## Arabidopsis thaliana CYP18-3 Peptidyl-prolyl cis-trans isomerase CYP18-3

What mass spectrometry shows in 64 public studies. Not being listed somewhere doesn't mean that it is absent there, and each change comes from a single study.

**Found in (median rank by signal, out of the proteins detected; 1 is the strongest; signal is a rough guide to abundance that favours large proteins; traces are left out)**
  seed | no. 54 of 4600 (2 studies, 30 to 77)
  dry seed | no. 72 of 2800 (1 study)
  root | no. 110 of 4800 (7 studies, 58 to 520)
  cultured cells | no. 130 of 3500 (3 studies, 79 to 250)
  mature pollen | no. 200 of 3700 (1 study)
  rosette | no. 220 of 2500 (5 studies, 140 to 2400)
  leaf epidermis (Arabidopsis thaliana with Fusarium graminearum) | no. 360 of 3600 (1 study)
  whole plant | no. 450 of 4600 (5 studies, 220 to 470)
  seedling | no. 420 of 3500 (18 studies, middle half 210 to 630)
  leaf | no. 380 of 2700 (12 studies, middle half 260 to 520)
  shoot | no. 470 of 4100 (6 studies, 180 to 1300)
  cell suspension culture | no. 570 of 4800 (1 study)
  seedling (Arabidopsis thaliana with Actinacidiphila bryophytorum) | no. 590 of 2400 (1 study)
  leaf epidermis | no. 760 of 3700 (1 study)
  seedling (Arabidopsis thaliana with Actinacidiphila cocklensis) | no. 710 of 2400 (1 study)
  embryo | no. 950 of 1900 (1 study)

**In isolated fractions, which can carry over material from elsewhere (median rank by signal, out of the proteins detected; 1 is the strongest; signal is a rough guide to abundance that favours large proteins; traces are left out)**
  hypocotyl, cytosol | no. 100 of 2900 (1 study)
  cell suspension culture, soluble fraction | no. 160 of 6000 (1 study)
  seed, polysomes | no. 160 of 5300 (1 study)
  germinating seed, heat-stable proteome | no. 81 of 490 (1 study)
  seed, monosomes | no. 310 of 6300 (1 study)
  seed, heat-stable proteome | no. 67 of 250 (1 study)
  leaf apoplast, apoplastic fluid | no. 160 of 1400 (2 studies, 140 to 190)
  leaf apoplast, apoplastic fluid (Arabidopsis thaliana with Albugo laibachii) | no. 210 of 2000 (1 study)
  leaf apoplast, apoplastic fluid (Arabidopsis thaliana with Albugo candida) | no. 230 of 2000 (1 study)
  cotyledon, soluble fraction | no. 230 of 1800 (1 study)
  seedling, heat-stable proteome | no. 150 of 650 (1 study)
  leaf, membranes | no. 410 of 2600 (1 study)
  leaf, apoplastic fluid | no. 340 of 1300 (1 study)

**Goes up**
  seeds of Arabidopsis thaliana accession Cvi-0 vs seeds of Arabidopsis thaliana accession Col-0; Cvi-0 vs Col-0, imbibed seeds, polysomal fraction: 4.7x (n=3)
  6-day-old Arabidopsis thaliana Col-0 seedlings; lincomycin vs untreated, in Col-0: 1.5x (n=3)
  Arabidopsis thaliana cell suspension cultures; light-grown vs dark-grown: 2x (n=4)
  Arabidopsis thaliana Col-0 plants; carbon starvation vs control with carbon: 1.6x (n=4)

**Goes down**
  Arabidopsis thaliana suspension cell cultures; phosphate vs phosphate-starved: 2.2x (n=4)
  Arabidopsis thaliana suspension cell cultures; phosphite vs phosphate-starved: 2.2x (n=4)
  dry seeds of Arabidopsis thaliana; YFP-AFP2 overexpression vs Col-0 wild type: 1.6x (n=3)
  rosette leaves of hydroponically grown Arabidopsis thaliana Col-0 plants; simultaneous copper and iron deficiency vs control: 1.7x (n=4)
  seeds of Arabidopsis thaliana Col-0; 48 h vs 26 h after imbibition: 1.8x (n=3)
  whole seedlings of Arabidopsis thaliana Col-0 grown 3 days in the dark; 72 h white light vs 0 h (etiolated): 2.2x (n=3)
  whole Arabidopsis thaliana plants; var1-1 mutant vs wild type, under cold stress at 12 °C: 1.8x (n=3)